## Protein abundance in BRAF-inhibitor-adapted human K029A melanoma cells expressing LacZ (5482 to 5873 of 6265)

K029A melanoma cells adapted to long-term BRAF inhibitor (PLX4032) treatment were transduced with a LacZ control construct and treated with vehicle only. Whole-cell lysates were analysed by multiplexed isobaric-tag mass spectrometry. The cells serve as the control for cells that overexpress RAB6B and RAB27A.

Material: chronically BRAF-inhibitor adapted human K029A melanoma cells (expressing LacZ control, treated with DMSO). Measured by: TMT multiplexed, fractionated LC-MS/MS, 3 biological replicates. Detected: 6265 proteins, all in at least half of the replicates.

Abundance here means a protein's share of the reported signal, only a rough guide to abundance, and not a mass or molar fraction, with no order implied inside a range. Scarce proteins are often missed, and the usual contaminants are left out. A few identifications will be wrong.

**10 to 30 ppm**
AAMDC
AASDH
ABCC5
ABITRAM
ACOT2
ACP2
ACTR5
ADAM17
ADARB1
ADCY9
ADGRV1
ADO
AGAP3
AJUBA
AKIRIN2
ALDH5A1
ALPP
ANKRD13A
ANKRD16
ANKRD26
ANKRD44
APBA3
APC
APH1A
ARMC5
ARMCX3
ARMH3
ARPIN
ARRB1
ARSB
ARSE
ASXL1
ATP13A3
ATP5ME
ATP6V0C
AZIN1
B4GALT7
BAK1
BCHE
BCKDK
BDH1
BIRC2
BLTP3B
BMP2K
BORCS6
BRCA1
BRF1
BRK1
BRMS1L
BRPF3
BRWD1
BUD23
C4A
CA13
CACUL1
CALB1
CAMKK2
CASP3
CBX4
CCDC71L
CCDC97
CDK16
CDK19
CENPB
CEP78
CHD2
CHPF
CHST12
CIRBP
CNNM3
CNOT7
CNTRL
COL18A1
COMMD6
COQ6
COQ8A
CORO2B
COX11
CPAP
CRBN
CROT
CTBP1
CTH
CTSZ
CUL7
CYB5R2
CYBRD1
DAGLB
DCK
DEF8
DENND6A
DHRS1
DLC1
DLG5
DLX2
DNA2
DNAJB2
DNAJC14
DONSON
DPP7
DPY19L1
EAF1
EAPP
EMC2
EMILIN1
EMSY
ENC1
EPC1
EPN2
EXD2
EXOC6B
FAS
FBLN1
FBRS
FBXL20
FDFT1
FEM1A
FER
FHIP1B
FKBP1A
FLT1
FNBP1L
FRMD5
FXN
GAB2
GALNT10
GALNT4
GATD1
GCDH
GLRX2
GLT8D1
GMPPB
GNA13
GNB5
GTF2H2
GTF2H4
GTSE1
HAX1
HDAC7
HEBP2
HKDC1
HMGCL
HMGXB4
HOMER1
HRAS
HSD17B7
IAH1
IBA57
IFI27L2
IFT22
IGSF3
IMPA2
ING3
INTS6L
IP6K1
ISOC1
ITGB8
ITPKC
ITSN1
JARID2
JRKL
JUN
KANSL1
KANSL2
KAT8
KCNN4
KEAP1
KIAA1671
KIF18A
KIF21B
KIF7
KIFAP3
KLF5
KLHL26
KMT2E
KMT5A
KXD1
LCLAT1
LIMK2
LIN37
LPIN1
LPXN
LRR1
LSM1
MAGI1
MAP1LC3B
MAPK6
MAPK9
MARCHF7
MCUB
MED26
MED30
MFGE8
MFSD12
MGAT5
MGRN1
MIEF1
MINDY3
MITD1
MLLT6
MRPL23
MRPS26
MSL3
MSMO1
MT-ND4
MT-ND6
MTERF1
MUL1
MX2
NAA16
NAB1
NBEAL1
NCKIPSD
NCR3LG1
NDUFAF5
NDUFB10
NDUFB2
NDUFB3
NECAP1
NFKBIE
NGLY1
NGRN
NIPAL3
NIPSNAP3A
NLGN4Y
NSL1
NSUN6
NT5DC1
NUDT16
ORC4
OTUD6B
PAAT
PACC1
PAFAH2
PALB2
PARVB
PATZ1
PCBP4
PCTP
PDCD6
PDE2A
PDK1
PDSS1
PEA15
PEAK1
PEF1
PHF10
PHKA2
PIGU
PLCB1
PLEKHO2
PLP1
PLSCR1
PNPO
POC5
POLE4
POMGNT2
POU4F1
PPIL1
PPIP5K1
PPP1R14C
PPP2R5A
PPP6R2
PPRC1
PRDM15
PRKAB2
PRKAR2B
PRPF40B
PTEN
PTPRG
PUSL1
R3HCC1L
RAB27A
RAB4B
RBM3
RBMXL1
REST
RFWD3
RFX5
RGP1
RHBDD2
RIC8B
RILPL1
RIT1
RMDN3
RNASEH1
RNF149
RNF168
RNF169
RNF31
RNF8
RP2
RPS6KA4
RSL24D1
SAGE1
SAP30
SAP30L
SDR39U1
SEC14L1
SECISBP2
SEMA3A
SERINC3
SESTD1
SETMAR
SFRP1
SH3BP5
SHB
SHFL
SIK3
SINHCAF
SIX4
SLC12A7
SLC1A1
SLC20A1
SLC25A22
SLC35A5
SLC39A1
SLC39A14
SLC39A6
SMG5
SMURF2
SNAP47
SNAPC3
SNAPC4
SNRNP48
SNX29
SOD1
SORBS1
SOX2
SPATA33
SPRYD7
SRPX
SSH1
SSR4
STARD3
STARD3NL
STING1
SYTL5
SYVN1
TBC1D17
TBCK
TBPL2
TCEA2
TGFB1I1
TICRR
TIMM22
TMEM179B
TMEM259
TMEM33
TMTC2
TNFRSF1A
TNRC18
TOB2
TOR3A
TRAPPC1
TRIM65
TRPV4
TSC22D2
TSTD2
TUSC1
UBE2A
UBE2F
UGT8
UHRF2
ULBP2
UNC119B
UNC13D
UNK
UROS
USF1
USP20
UVRAG
VAMP7
VMA21
VPS13D
VPS28
VPS41
VTI1B
WDFY2
WDR20
WDR45
WNK4
XRCC3
XYLT2
YTHDF1
ZBTB8OS
ZCCHC3
ZDBF2
ZNF292
ZNF516
ZNF593
ZNF654